**Rattus norvegicus H2az1 (Histone H2A.Z) [P0C0S7]**

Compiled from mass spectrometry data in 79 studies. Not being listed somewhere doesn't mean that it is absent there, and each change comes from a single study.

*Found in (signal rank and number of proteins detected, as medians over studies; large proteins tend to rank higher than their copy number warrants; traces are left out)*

  spleen	no. 35 of 2600 (1 study)
  thymus	no. 46 of 3800 (1 study)
  INS-1 cells	no. 64 of 5000 (1 study)
  colon	no. 39 of 1800 (1 study)
  heart primordium	no. 120 of 7200 (1 study)
  glomerulus	no. 120 of 6200 (1 study)
  prostate	no. 110 of 3900 (1 study)
  lung	no. 150 of 5100 (3 studies, 4 to 650)
  primitive heart tube	no. 200 of 7100 (1 study)
  C6 cells	no. 87 of 1100 (2 studies, 7 to 170)
  INS-1 832/13 cells	no. 170 of 3200 (1 study)
  atrial cardiomyocytes	no. 220 of 4400 (1 study)
  skeletal muscle	no. 180 of 2600 (2 studies, 25 to 330)
  NR8383 cells	no. 280 of 6000 (1 study)
  testis	no. 220 of 3000 (4 studies, 3 to 370)
  spinal cord	no. 320 of 4900 (3 studies, 38 to 350)
  kidney	no. 310 of 4000 (6 studies, 6 to 760)
  bone marrow mesenchymal stromal cells	no. 460 of 7300 (1 study)
  kidney tubules	no. 420 of 5900 (1 study)
  submandibular gland	no. 420 of 4700 (1 study)
  tendon	no. 100 of 220 (1 study)
  ovary	no. 370 of 2400 (1 study)
  cortical neurons	no. 530 of 4700 (1 study)
  brain	no. 510 of 3200 (7 studies, 250 to 1900)
  liver	no. 470 of 2600 (11 studies, middle half 320 to 710)
  heart	no. 640 of 4300 (6 studies, 310 to 1200)
  muscle	no. 380 of 1400 (1 study)
  heart ventricle	no. 490 of 2100 (1 study)
  cerebellum molecular layer	no. 780 of 5100 (1 study)
  cerebral cortex	no. 690 of 3900 (1 study)
  gastrocnemius muscle	no. 230 of 400 (1 study)
  PC12 cells	no. 730 of 3600 (3 studies, 140 to 990)
  heart left ventricle	no. 760 of 3300 (2 studies, 560 to 960)
  cardiomyocytes	no. 700 of 2700 (2 studies, 400 to 1000)
  blood	no. 590 of 1400 (1 study)
  cerebellar white matter	no. 1100 of 4900 (1 study)
  cultured neuronal cells	no. 1300 of 6300 (1 study)
  nucleus accumbens	no. 1400 of 5900 (2 studies, 850 to 1900)
  RCS cells	no. 1000 of 3400 (1 study)
  medial amygdala	no. 1300 of 4500 (1 study)
  astrocytes	no. 980 of 2200 (2 studies, 240 to 1700)
  oligodendrocyte precursor cells	no. 1300 of 3400 (1 study)
  hippocampus	no. 1500 of 4600 (6 studies, 960 to 3500)
  plantaris muscle	no. 780 of 1100 (1 study)
  INS-1E cells	no. 1900 of 6300 (2 studies, 1300 to 2500)
  biotube graft	no. 1100 of 1600 (1 study)
  neocortex	no. 1600 of 3300 (1 study)
  cardiomyocyte-neuron co-culture	no. 1400 of 2500 (1 study)
  right atrium	no. 2200 of 5700 (1 study)
  right ventricle	no. 1800 of 3200 (2 studies, 420 to 3100)
  trigeminal ganglion	no. 2200 of 4800 (1 study)
  left atrium	no. 2400 of 5600 (1 study)
  left ventricle	no. 2500 of 5400 (1 study)
  frontal cortex	no. 2800 of 5800 (2 studies, 2500 to 3200)
  medial prefrontal cortex	no. 2900 of 4500 (1 study)

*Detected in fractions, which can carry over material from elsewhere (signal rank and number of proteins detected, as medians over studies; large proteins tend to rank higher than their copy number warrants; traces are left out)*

  spermatids, manchette	no. 14 of 1700 (1 study)
  neonatal ventricular myocytes, culture medium	no. 75 of 620 (1 study)
  primary hepatocytes, culture medium	no. 110 of 720 (1 study)
  cultured neuronal cells, culture medium	no. 680 of 2900 (1 study)
  INS-1E cells, nucleus	no. 1500 of 9300 (1 study)
  INS-1E cells, cytoplasm	no. 1300 of 6800 (1 study)
  hippocampus, synaptoneurosomes	no. 1100 of 3800 (1 study)
  INS-1E cells, membranes	no. 2700 of 9300 (1 study)

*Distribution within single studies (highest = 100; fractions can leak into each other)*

  spleen 100, liver 42, lung 40, heart 26, down to brain 10
  lung 100, testis 55, skeletal muscle 48, kidney 45
  fractions of INS-1E cells: nucleus 100, cytoplasm 92, whole 34, membranes 25

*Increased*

  MCAO with 14 days reperfusion vs sham [right cerebral cortex of adult rats]: 1.9× (n=4)

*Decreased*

  Torin1 vs untreated, Tex264 knockout [rat RCS chondrosarcoma cells]: 2× (n=4)

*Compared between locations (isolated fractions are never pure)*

  defect callus with scaffold vs contralateral bone, diabetic rats, 21 days [femoral bone tissue of rats]: 1.4× higher (n=4)
  cytoplasm vs total lysate [Rattus norvegicus INS-1E cells]: 2× higher (n=3)
  membrane fraction vs total lysate [Rattus norvegicus INS-1E cells]: 1.5× lower (n=3)
  nucleus vs total lysate [Rattus norvegicus INS-1E cells]: 2.5× higher (n=3)
  tubules vs glomeruli, after ex vivo perifusion [Rattus norvegicus]: 3.3× lower (n=3)
  liver vs brain [Rattus norvegicus]: 4× higher (n=8, technical repeats)
  lung vs kidney [Rattus norvegicus]: 2× higher (n=4)
  right atrium vs right ventricle [heart tissue of rats]: 1.7× higher (n=3)
  testis vs liver, both fresh frozen [Rattus norvegicus]: 1.6× higher (n=4)